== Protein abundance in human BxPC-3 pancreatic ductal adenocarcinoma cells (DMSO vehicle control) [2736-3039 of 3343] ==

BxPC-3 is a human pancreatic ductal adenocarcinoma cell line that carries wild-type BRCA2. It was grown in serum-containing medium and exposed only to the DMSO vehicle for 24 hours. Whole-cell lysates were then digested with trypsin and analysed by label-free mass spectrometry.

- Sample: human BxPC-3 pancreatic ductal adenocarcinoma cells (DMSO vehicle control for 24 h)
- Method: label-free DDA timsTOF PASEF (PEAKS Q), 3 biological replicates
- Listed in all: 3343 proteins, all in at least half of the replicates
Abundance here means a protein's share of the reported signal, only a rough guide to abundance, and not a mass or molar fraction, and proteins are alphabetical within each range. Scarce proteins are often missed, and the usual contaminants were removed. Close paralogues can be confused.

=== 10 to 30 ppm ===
gene	name
AAK1	AP2-associated protein kinase 1
AARSD1	Alanyl-tRNA editing protein Aarsd1
ACAP2	Arf-GAP with coiled-coil, ANK repeat and PH domain-containing protein 2
AHR	Aryl hydrocarbon receptor
ALDH2	Aldehyde dehydrogenase, mitochondrial
ALG5	Dolichyl-phosphate beta-glucosyltransferase
ANKRD17	Ankyrin repeat domain-containing protein 17
APPL2	DCC-interacting protein 13-beta
ARIH2	E3 ubiquitin-protein ligase ARIH2
ARL3	ADP-ribosylation factor-like protein 3
ARPIN	Arpin
ASNS	Asparagine synthetase [glutamine-hydrolyzing]
ATF7	Cyclic AMP-dependent transcription factor ATF-7
ATP13A1	Endoplasmic reticulum transmembrane helix translocase
AVL9	Late secretory pathway protein AVL9 homolog
B2M	Beta-2-microglobulin
BIRC6	Dual E2 ubiquitin-conjugating enzyme/E3 ubiquitin-protein ligase BIRC6
CALCOCO1	Calcium-binding and coiled-coil domain-containing protein 1
CASP2	Caspase-2
CAVIN2	Caveolae-associated protein 2
CCDC186	Coiled-coil domain-containing protein 186
CCDC50	Coiled-coil domain-containing protein 50
CCDC86	Coiled-coil domain-containing protein 86
CCNT1	Cyclin-T1
CCZ1	Vacuolar fusion protein CCZ1 homolog
CDK12	Cyclin-dependent kinase 12
CEP170	Centrosomal protein of 170 kDa
CFAP20	Cilia- and flagella-associated protein 20
CFDP1	Craniofacial development protein 1
CGAS	Cyclic GMP-AMP synthase
CHMP4A	Charged multivesicular body protein 4a
CLCC1	Chloride channel CLIC-like protein 1
CLPTM1	Putative lipid scramblase CLPTM1
CMTR2	Cap-specific mRNA (nucleoside-2'-O-)-methyltransferase 2
CORO1A	Coronin-1A
CORO7	Coronin-7
CREBBP	CREB-binding protein
CRNKL1	Crooked neck-like protein 1
CRTAP	Cartilage-associated protein
CUL5	Cullin-5
CYBA	Cytochrome b-245 light chain
CYP20A1	Cytochrome P450 20A1
DBR1	Lariat debranching enzyme
DCP1A	mRNA-decapping enzyme 1A
DCTN2	Dynactin subunit 2
DDX55	ATP-dependent RNA helicase DDX55
DERA	Deoxyribose-phosphate aldolase
DIS3L2	DIS3-like exonuclease 2
DNM1L	Dynamin-1-like protein
DSG3	Desmoglein-3
DUS2	tRNA-dihydrouridine(20) synthase [NAD(P)+]-like
ECE1	Endothelin-converting enzyme 1
EDC3	Enhancer of mRNA-decapping protein 3
EED	Polycomb protein EED
EIF2B5	Translation initiation factor eIF2B subunit epsilon
ELF1	ETS-related transcription factor Elf-1
ELP4	Elongator complex protein 4
EPS15L1	Epidermal growth factor receptor substrate 15-like 1
EPS8L2	Epidermal growth factor receptor kinase substrate 8-like protein 2
ERCC2	General transcription and DNA repair factor IIH helicase subunit XPD
ERCC3	General transcription and DNA repair factor IIH helicase/translocase subunit XPB
ERGIC1	Endoplasmic reticulum-Golgi intermediate compartment protein 1
ERP29	Endoplasmic reticulum resident protein 29
FASTKD5	FAST kinase domain-containing protein 5, mitochondrial
FCHO2	F-BAR domain only protein 2
FGD4	FYVE, RhoGEF and PH domain-containing protein 4
FOCAD	Focadhesin
FUT8	Alpha-(1,6)-fucosyltransferase
GAR1	H/ACA ribonucleoprotein complex subunit 1
GATAD2B	Transcriptional repressor p66-beta
GATM	Glycine amidinotransferase, mitochondrial
GFM2	Ribosome-releasing factor 2, mitochondrial
GLS	Glutaminase kidney isoform, mitochondrial
GNS	N-acetylglucosamine-6-sulfatase
GOLT1B	Vesicle transport protein GOT1B
GOPC	Golgi-associated PDZ and coiled-coil motif-containing protein
GORASP2	Golgi reassembly-stacking protein 2
GTF2H3	General transcription factor IIH subunit 3
GTF3C2	General transcription factor 3C polypeptide 2
GYG1	Glycogenin-1
H1-0	Histone H1.0
HAGH	Hydroxyacylglutathione hydrolase, mitochondrial
HARS2	Histidine--tRNA ligase, mitochondrial
HEATR5B	HEAT repeat-containing protein 5B
HELZ2	3'-5' exoribonuclease HELZ2
HSF1	Heat shock factor protein 1
HTATSF1	17S U2 SnRNP complex component HTATSF1
ICMT	Protein-S-isoprenylcysteine O-methyltransferase
IFI35	Interferon-induced 35 kDa protein
IFIT1	Antiviral innate immune response effector IFIT1
IFIT3	Interferon-induced protein with tetratricopeptide repeats 3
IKBKG	NF-kappa-B essential modulator
IMPACT	Protein IMPACT
INTS15	Integrator complex subunit 15
IPO8	Importin-8
IRF2BPL	Probable E3 ubiquitin-protein ligase IRF2BPL
ITGB5	Integrin beta-5
ITM2B	Integral membrane protein 2B
KIF21A	Kinesin-like protein KIF21A
KTI12	Protein KTI12 homolog
LAMC2	Laminin subunit gamma-2
LAMP1	Lysosome-associated membrane glycoprotein 1
LAMTOR3	Ragulator complex protein LAMTOR3
LARS2	Leucine--tRNA ligase, mitochondrial
LAS1L	Ribosomal biogenesis protein LAS1L
LGALS8	Galectin-8
LIN7A	Protein lin-7 homolog A
LRRC40	Leucine-rich repeat-containing protein 40
LSS	Lanosterol synthase
LTBR	Tumor necrosis factor receptor superfamily member 3
MAP3K7	Mitogen-activated protein kinase kinase kinase 7
MAX	Protein max
MCC	Colorectal mutant cancer protein
MCMBP	Mini-chromosome maintenance complex-binding protein
MECP2	Methyl-CpG-binding protein 2
MED4	Mediator of RNA polymerase II transcription subunit 4
METTL13	eEF1A lysine and N-terminal methyltransferase
METTL16	RNA N(6)-adenosine-methyltransferase METTL16
MGME1	Mitochondrial genome maintenance exonuclease 1
MLH1	DNA mismatch repair protein Mlh1
MORF4L1	Mortality factor 4-like protein 1
MRPL17	Large ribosomal subunit protein bL17m
MRPL20	Large ribosomal subunit protein bL20m
MRRF	Ribosome-recycling factor, mitochondrial
MTG1	Mitochondrial ribosome-associated GTPase 1
MTHFD1L	Monofunctional C1-tetrahydrofolate synthase, mitochondrial
MTHFS	5-formyltetrahydrofolate cyclo-ligase
MYCBP2	E3 ubiquitin-protein ligase MYCBP2
MYD88	Myeloid differentiation primary response protein MyD88
NACC1	Nucleus accumbens-associated protein 1
NADK2	NAD kinase 2, mitochondrial
NARS2	Asparaginyl-tRNA synthetase
NDUFA12	NADH dehydrogenase [ubiquinone] 1 alpha subcomplex subunit 12
NDUFV3	NADH dehydrogenase [ubiquinone] flavoprotein 3, mitochondrial
NEK7	Serine/threonine-protein kinase Nek7
NME6	Nucleoside diphosphate kinase 6
NMNAT1	Nicotinamide/nicotinic acid mononucleotide adenylyltransferase 1
NOC2L	Nucleolar complex protein 2 homolog
NSRP1	Nuclear speckle splicing regulatory protein 1
NUBP1	Cytosolic Fe-S cluster assembly factor NUBP1
NUP88	Nuclear pore complex protein Nup88
NUSAP1	Nucleolar and spindle-associated protein 1
ORC4	Origin recognition complex subunit 4
PARD3	Partitioning defective 3 homolog
PCM1	Pericentriolar material 1 protein
PELO	Protein pelota homolog
PGM3	Phosphoacetylglucosamine mutase
PGRMC2	Membrane-associated progesterone receptor component 2
PHC2	Polyhomeotic-like protein 2
PHLDB1	Pleckstrin homology-like domain family B member 1
PLCH2	1-phosphatidylinositol 4,5-bisphosphate phosphodiesterase eta-2
PMVK	Phosphomevalonate kinase
PNPLA6	Patatin-like phospholipase domain-containing protein 6
PPIG	Peptidyl-prolyl cis-trans isomerase G
PPM1F	Protein phosphatase 1F
PPP2R5A	Serine/threonine-protein phosphatase 2A 56 kDa regulatory subunit alpha isoform
PREB	Guanine nucleotide-exchange factor SEC12
PRKD2	Serine/threonine-protein kinase D2
PRPF39	Pre-mRNA-processing factor 39
PSMG3	Proteasome assembly chaperone 3
PTPRE	Receptor-type tyrosine-protein phosphatase epsilon
RAB27B	Ras-related protein Rab-27B
RBM17	Splicing factor 45
RFC4	Replication factor C subunit 4
RFX1	MHC class II regulatory factor RFX1
RHEB	GTP-binding protein Rheb
RHOG	Rho-related GTP-binding protein RhoG
RILPL1	RILP-like protein 1
RNF31	E3 ubiquitin-protein ligase RNF31
RPRD2	Regulation of nuclear pre-mRNA domain-containing protein 2
SBF1	Myotubularin-related protein 5
SCAMP2	Secretory carrier-associated membrane protein 2
SCCPDH	Saccharopine dehydrogenase-like oxidoreductase
SDAD1	Protein SDA1 homolog
SDC1	Syndecan-1
SDHAF2	Succinate dehydrogenase assembly factor 2, mitochondrial
SEPHS2	Selenide, water dikinase 2
SFSWAP	Splicing factor, suppressor of white-apricot homolog
SFXN3	Sideroflexin-3
SHPK	Sedoheptulokinase
SLC12A6	Solute carrier family 12 member 6
SLC4A1AP	Kanadaptin
SMG1	Serine/threonine-protein kinase SMG1
SNX18	Sorting nexin-18
SNX27	Sorting nexin-27
SOWAHC	Ankyrin repeat domain-containing protein SOWAHC
SRGAP2	SLIT-ROBO Rho GTPase-activating protein 2
STARD10	START domain-containing protein 10
STIM1	Stromal interaction molecule 1
STK10	Serine/threonine-protein kinase 10
SULF2	Extracellular sulfatase Sulf-2
TAF6	Transcription initiation factor TFIID subunit 6
TARS2	Threonine--tRNA ligase, mitochondrial
TBC1D23	TBC1 domain family member 23
TBCE	Tubulin-specific chaperone E
TFCP2	Alpha-globin transcription factor CP2
TGOLN2	Trans-Golgi network integral membrane protein 2
THUMPD3	tRNA (guanine(6)-N(2))-methyltransferase THUMP3
TIMM29	Mitochondrial import inner membrane translocase subunit Tim29
TMEM109	Voltage-gated monoatomic cation channel TMEM109
TMEM165	Putative divalent cation/proton antiporter TMEM165
TMEM70	Transmembrane protein 70, mitochondrial
TNFAIP3	Tumor necrosis factor alpha-induced protein 3
TOM1	Target of Myb1 membrane trafficking protein
TPMT	Thiopurine S-methyltransferase
TRABD	TraB domain-containing protein
TRADD	Tumor necrosis factor receptor type 1-associated DEATH domain protein
TRAF6	TNF receptor-associated factor 6
TRIM47	E3 ubiquitin-protein ligase TRIM47
TRIOBP	TRIO and F-actin-binding protein
TRRAP	Transformation/transcription domain-associated protein
TTI1	TELO2-interacting protein 1 homolog
TXNRD2	Thioredoxin reductase 2, mitochondrial
UBA3	NEDD8-activating enzyme E1 catalytic subunit
UBE2L6	Ubiquitin/ISG15-conjugating enzyme E2 L6
UBE2O	(E3-independent) E2 ubiquitin-conjugating enzyme
UBR7	Putative E3 ubiquitin-protein ligase UBR7
UFSP2	Ufm1-specific protease 2
UHRF1	E3 ubiquitin-protein ligase UHRF1
USP16	Ubiquitin carboxyl-terminal hydrolase 16
USP8	Ubiquitin carboxyl-terminal hydrolase 8
UTP4	U3 small nucleolar RNA-associated protein 4 homolog
VAC14	Protein VAC14 homolog
VIRMA	Protein virilizer homolog
VPS13A	Intermembrane lipid transfer protein VPS13A
VPS18	Vacuolar protein sorting-associated protein 18 homolog
VPS33A	Vacuolar protein sorting-associated protein 33A
VPS50	Syndetin
WAC	WW domain-containing adapter protein with coiled-coil
WASF2	Actin-binding protein WASF2
WDR77	Methylosome protein WDR77
WRNIP1	ATPase WRNIP1
ZBTB7A	Zinc finger and BTB domain-containing protein 7A
ZMYND8	MYND-type zinc finger-containing chromatin reader ZMYND8
ZNF22	Zinc finger protein 22
ZWILCH	Protein zwilch homolog

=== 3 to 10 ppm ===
gene	name
ACTR1B	Beta-centractin
ARHGEF12	Rho guanine nucleotide exchange factor 12
ATPAF1	ATP synthase mitochondrial F1 complex assembly factor 1
CCDC9	Coiled-coil domain-containing protein 9
CHMP4C	Charged multivesicular body protein 4c
CROT	Peroxisomal carnitine O-octanoyltransferase
DCAF1	DDB1- and CUL4-associated factor 1
DNAJB12	DnaJ homolog subfamily B member 12
DUS3L	tRNA-dihydrouridine(47) synthase [NAD(P)(+)]-like
ECHDC1	Ethylmalonyl-CoA decarboxylase
EFCAB14	EF-hand calcium-binding domain-containing protein 14
EPN1	Epsin-1
FHIP2A	FHF complex subunit HOOK interacting protein 2A
FILIP1L	Filamin A-interacting protein 1-like
FRMD6	FERM domain-containing protein 6
GGA2	ADP-ribosylation factor-binding protein GGA2
HMG20A	High mobility group protein 20A
HPF1	Histone PARylation factor 1
HSDL1	Inactive hydroxysteroid dehydrogenase-like protein 1
HTT	Huntingtin
ITPKC	Inositol-trisphosphate 3-kinase C
JAK1	Tyrosine-protein kinase JAK1
KANK2	KN motif and ankyrin repeat domain-containing protein 2
KIAA2013	Uncharacterized protein KIAA2013
KIFBP	KIF-binding protein
LYRM7	Complex III assembly factor LYRM7
MAIP1	m-AAA protease-interacting protein 1, mitochondrial
METTL14	N(6)-adenosine-methyltransferase non-catalytic subunit METTL14
MNAT1	CDK-activating kinase assembly factor MAT1
MOCS2	Molybdopterin synthase catalytic subunit
MRPL46	Large ribosomal subunit protein mL46
MYO5A	Unconventional myosin-Va
NAGA	Alpha-N-acetylgalactosaminidase
NBN	Nibrin
NDUFB4	NADH dehydrogenase [ubiquinone] 1 beta subcomplex subunit 4
NELFE	Negative elongation factor E
NFATC2IP	NFATC2-interacting protein
NGDN	Neuroguidin
NHLRC2	NHL repeat-containing protein 2
NISCH	Nischarin
NR2C2AP	Nuclear receptor 2C2-associated protein
OARD1	ADP-ribose glycohydrolase OARD1
OXA1L	Mitochondrial inner membrane protein OXA1L
PACS1	Phosphofurin acidic cluster sorting protein 1
PATJ	InaD-like protein
PAXBP1	PAX3- and PAX7-binding protein 1
PLCG2	1-phosphatidylinositol 4,5-bisphosphate phosphodiesterase gamma-2
POM121C	Nuclear envelope pore membrane protein POM 121C
PPID	Peptidyl-prolyl cis-trans isomerase D
PYCR3	Pyrroline-5-carboxylate reductase 3
RABEPK	Rab9 effector protein with kelch motifs
RBM26	RNA-binding protein 26
SF3B6	Splicing factor 3B subunit 6
SPTLC2	Serine palmitoyltransferase 2
STAM	Signal transducing adapter molecule 1
TMEM201	Transmembrane protein 201
TMF1	TATA element modulatory factor
TMX4	Thioredoxin-related transmembrane protein 4
UBE2S	Ubiquitin-conjugating enzyme E2 S
UBL7	Ubiquitin-like protein 7
UPF3B	Regulator of nonsense transcripts 3B
VPS11	Vacuolar protein sorting-associated protein 11 homolog
VPS29	Vacuolar protein sorting-associated protein 29
VPS36	Vacuolar protein-sorting-associated protein 36
WDR46	WD repeat-containing protein 46
ZNF280C	Zinc finger protein 280C
ZNFX1	NFX1-type zinc finger-containing protein 1
ZNRD2	Protein ZNRD2